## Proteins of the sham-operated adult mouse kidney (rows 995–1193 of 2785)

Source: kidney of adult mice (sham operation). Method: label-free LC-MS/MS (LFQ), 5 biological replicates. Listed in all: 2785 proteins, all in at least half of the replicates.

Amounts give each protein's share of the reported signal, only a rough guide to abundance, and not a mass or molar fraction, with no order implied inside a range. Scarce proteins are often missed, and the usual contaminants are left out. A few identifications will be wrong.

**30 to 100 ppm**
symbol,protein
Acaa1b,"3-ketoacyl-CoA thiolase B, peroxisomal"
Acmsd,2-amino-3-carboxymuconate-6-semialdehyde decarboxylase
Actbl2,Beta-actin-like protein 2
Afg3l2,Mitochondrial inner membrane m-AAA protease component AFG3L2
Afmid,Kynurenine formamidase
Aldh16a1,Aldehyde dehydrogenase family 16 member A1
Ambp,Protein AMBP
Amdhd2,N-acetylglucosamine-6-phosphate deacetylase
Anxa13,Annexin A13
Apmap,Adipocyte plasma membrane-associated protein
Arhgap1,Rho GTPase-activating protein 1
Arpc1a,Actin-related protein 2/3 complex subunit 1A
Arpc1b,Actin-related protein 2/3 complex subunit 1B
Arpc5,Actin-related protein 2/3 complex subunit 5
Atad1,Outer mitochondrial transmembrane helix translocase
Atp5if1,"ATPase inhibitor, mitochondrial"
Atp6v1b1,"V-type proton ATPase subunit B, kidney isoform"
Ca1,Carbonic anhydrase 1
Capn2,Calpain-2 catalytic subunit
Cfb,Complement factor B
Cfh,Complement factor H
Chchd6,MICOS complex subunit Mic25
Clpp,"ATP-dependent Clp protease proteolytic subunit, mitochondrial"
Clta,Clathrin light chain A
Cluh,Clustered mitochondria protein homolog
Col1a1,Collagen alpha-1(I) chain
Cox7a2l,"Cytochrome c oxidase subunit 7A2-like, mitochondrial"
Csrp2,Cysteine and glycine-rich protein 2
Dbp,D site-binding protein
Dchs2,Dachsous cadherin related 2
Dctn2,Dynactin subunit 2
Ddb1,DNA damage-binding protein 1
Decr2,"Peroxisomal 2,4-dienoyl-CoA reductase [(3E)-enoyl-CoA-producing]"
Dhfr,Dihydrofolate reductase
Dnaja2,DnaJ homolog subfamily A member 2
Dnajc13,DnaJ heat shock protein family (Hsp40) member C13
Dnpep,Aspartyl aminopeptidase
Dpp3,Dipeptidyl peptidase 3
Dynll2,"Dynein light chain 2, cytoplasmic"
Echdc3,"Enoyl-CoA hydratase domain-containing protein 3, mitochondrial"
Eea1,Early endosome antigen 1
Eif3e,Eukaryotic translation initiation factor 3 subunit E
Eif3f,Eukaryotic translation initiation factor 3 subunit F
Eif3i,Eukaryotic translation initiation factor 3 subunit I
Eif3l,Eukaryotic translation initiation factor 3 subunit L
Eif3m,Eukaryotic translation initiation factor 3 subunit M
Eif4e,Eukaryotic translation initiation factor 4E
Eif4g1,Eukaryotic translation initiation factor 4 gamma 1
Elavl1,ELAV-like protein 1
Epb41,Protein 4.1
Erh,Enhancer of rudimentary homolog
Fam162a,Protein FAM162A
Farsa,Phenylalanine--tRNA ligase alpha subunit
Fasn,Fatty acid synthase
Fbl,rRNA 2'-O-methyltransferase fibrillarin
Fermt2,Fermitin family homolog 2
Fis1,Mitochondrial fission 1 protein
Fkbp1a,Peptidyl-prolyl cis-trans isomerase FKBP1A
Fkbp5,Peptidyl-prolyl cis-trans isomerase FKBP5
Fmo2,Dimethylaniline monooxygenase [N-oxide-forming] 2
Folr1,Folate receptor alpha
G3bp1,Ras GTPase-activating protein-binding protein 1
Galns,N-acetylgalactosamine-6-sulfatase
Gas2,Growth arrest-specific protein 2
Gdi1,Rab GDP dissociation inhibitor alpha
Gfm1,"Elongation factor G, mitochondrial"
Gimap4,GTPase IMAP family member 4
Glrx3,Glutaredoxin-3
Gmfb,Glia maturation factor beta
Gmpr,GMP reductase 1
Gnai3,Guanine nucleotide-binding protein G(i) subunit alpha-3
Gnb1,Guanine nucleotide-binding protein G(I)/G(S)/G(T) subunit beta-1
Gphn,Gephyrin
Gspt1/Gspt2,Eukaryotic peptide chain release factor GTP-binding subunit ERF3A
Gsta1/Gsta2,Glutathione S-transferase A1
H2az2/H2az1,Histone H2A.V
H6pd,GDH/6PGL endoplasmic bifunctional protein
Hdgf,Hepatoma-derived growth factor
Hdhd3,Haloacid dehalogenase-like hydrolase domain-containing protein 3
Hmgcs1,"Hydroxymethylglutaryl-CoA synthase, cytoplasmic"
Hnrnpul1,Heterogeneous nuclear ribonucleoprotein U-like protein 1
Hprt1,Hypoxanthine-guanine phosphoribosyltransferase
Hsd11b2,11-beta-hydroxysteroid dehydrogenase type 2
Hsd17b12,Very-long-chain 3-oxoacyl-CoA reductase
Hsd3b3,3 beta-hydroxysteroid dehydrogenase/Delta 5-->4-isomerase type 3
Hyi,Putative hydroxypyruvate isomerase
Iars1,"Isoleucine--tRNA ligase, cytoplasmic"
Iba57,"Iron-sulfur cluster assembly factor IBA57, mitochondrial"
Impa1,Inositol monophosphatase 1
Ireb2,Iron-responsive element-binding protein 2
Isoc2a,Isochorismatase domain-containing protein 2A
Kars1,Lysine--tRNA ligase
Kgd4,Alpha-ketoglutarate dehydrogenase component 4
Kmo,Kynurenine 3-monooxygenase
Lamp1,Lysosome-associated membrane glycoprotein 1
Lamp2,Lysosome-associated membrane glycoprotein 2
Lcp1,Plastin-2
Lims1,LIM and senescent cell antigen-like-containing domain protein 1
Lman1,Protein ERGIC-53
Lmnb2,Lamin-B2
Lpp,Lipoma-preferred partner homolog
Lrrc59,Leucine-rich repeat-containing protein 59
Manf,Mesencephalic astrocyte-derived neurotrophic factor
Mapk1,Mitogen-activated protein kinase 1
Micos10,MICOS complex subunit Mic10
Mlycd,"Malonyl-CoA decarboxylase, mitochondrial"
Mtnd1,NADH-ubiquinone oxidoreductase chain 1
Mtnd4,NADH-ubiquinone oxidoreductase chain 4
Mtnd5,NADH-ubiquinone oxidoreductase chain 5
Mtx2,Metaxin-2
Myh14,Myosin-14
Nadk2,"NAD kinase 2, mitochondrial"
Napa,Alpha-soluble NSF attachment protein
Napsa,Napsin-A
Nars1,"Asparagine--tRNA ligase, cytoplasmic"
Naxe,NAD(P)H-hydrate epimerase
Ncln,BOS complex subunit NCLN
Ndufa11,NADH dehydrogenase [ubiquinone] 1 alpha subcomplex subunit 11
Ndufb6,NADH dehydrogenase [ubiquinone] 1 beta subcomplex subunit 6
Ndufs6,"NADH dehydrogenase [ubiquinone] iron-sulfur protein 6, mitochondrial"
Nmt1,Glycylpeptide N-tetradecanoyltransferase 1
Nomo1,BOS complex subunit NOMO1
Npc2,NPC intracellular cholesterol transporter 2
Npepps,Puromycin-sensitive aminopeptidase
Nploc4,Nuclear protein localization protein 4 homolog
Nsdhl,"Sterol-4-alpha-carboxylate 3-dehydrogenase, decarboxylating"
Nsf,Vesicle-fusing ATPase
Nsfl1c,NSFL1 cofactor p47
Nudc,Nuclear migration protein nudC
Nudt12,NAD-capped RNA hydrolase NUDT12
Pafah1b1,Platelet-activating factor acetylhydrolase IB subunit beta
Papss1,Bifunctional 3'-phosphoadenosine 5'-phosphosulfate synthase 1
Parva,Alpha-parvin
Pdk3,"[Pyruvate dehydrogenase (acetyl-transferring)] kinase isozyme 3, mitochondrial"
Pgam2,Phosphoglycerate mutase 2
Plvap,Plasmalemma vesicle-associated protein
Ppif,"Peptidyl-prolyl cis-trans isomerase F, mitochondrial"
Psma2,Proteasome subunit alpha type-2
Psmb2,Proteasome subunit beta type-2
Psmb7,Proteasome subunit beta type-7
Psmc3,26S proteasome regulatory subunit 6A
Psmc6,26S proteasome regulatory subunit 10B
Psmd3,26S proteasome non-ATPase regulatory subunit 3
Psmd6,26S proteasome non-ATPase regulatory subunit 6
Psmd7,26S proteasome non-ATPase regulatory subunit 7
Psme1,Proteasome activator complex subunit 1
Ptgr2,Prostaglandin reductase 2
Ptma,Prothymosin alpha
Pura,Transcriptional activator protein Pur-alpha
Qars1,Glutamine--tRNA ligase
Rab18,Ras-related protein Rab-18
Ralb,Ras-related protein Ral-B
Rars1,"Arginine--tRNA ligase, cytoplasmic"
Rer1,Protein RER1
Rpl29,Large ribosomal subunit protein eL29
Rps24,Small ribosomal subunit protein eS24
Rps27,Small ribosomal subunit protein eS27
Rsu1,Ras suppressor protein 1
Rtn4ip1,"NAD(P)H oxidoreductase RTN4IP1, mitochondrial"
Scin,Scinderin
Sdr39u1,Epimerase family protein SDR39U1
Sec13,Protein SEC13 homolog
Septin7,Septin-7
Set,Protein SET
Sfxn3,Sideroflexin-3
Slc13a3,Na(+)/dicarboxylate cotransporter 3
Slc17a3,
Slc37a4,"Solute carrier family 37 (Glucose-6-phosphate transporter), member 4"
Slc5a10,Sodium/mannose cotransporter SLC5A10
Slc5a8,Sodium-coupled monocarboxylate transporter 1
Slc6a20b/Slc6a20a,Sodium- and chloride-dependent transporter XTRP3B
Snrpb/Snrpn,Small nuclear ribonucleoprotein-associated protein B
Snx5,Sorting nexin-5
Sptlc2,Serine palmitoyltransferase 2
Srsf7,Serine/arginine-rich splicing factor 7
Ssb,Lupus La protein homolog
Stt3a,Dolichyl-diphosphooligosaccharide--protein glycosyltransferase subunit STT3A
Stt3b,Dolichyl-diphosphooligosaccharide--protein glycosyltransferase subunit STT3B
Stxbp2,Syntaxin-binding protein 2
Surf4,Surfeit locus protein 4
Syncrip,Heterogeneous nuclear ribonucleoprotein Q
Tardbp,TAR DNA-binding protein 43
Tbcb,Tubulin-folding cofactor B
Timm44,Mitochondrial import inner membrane translocase subunit TIM44
Tinagl1,Tubulointerstitial nephritis antigen-like
Tm9sf2,Transmembrane 9 superfamily member 2
Tmed2,Transmembrane emp24 domain-containing protein 2
Tomm40,Mitochondrial import receptor subunit TOM40 homolog
Tpm2,"Tropomyosin 2, beta"
Ttn,Titin
Txndc17,Thioredoxin domain-containing protein 17
Txndc5,Thioredoxin domain-containing protein 5
Txnl1,Thioredoxin-like protein 1
Txnrd2,"Thioredoxin reductase 2, mitochondrial"
Ube2l3,Ubiquitin-conjugating enzyme E2 L3
Ugt1a10,UDP-glucuronosyltransferase
Vamp8,Vesicle-associated membrane protein 8
Vat1,Synaptic vesicle membrane protein VAT-1 homolog
Zmpste24,CAAX prenyl protease 1 homolog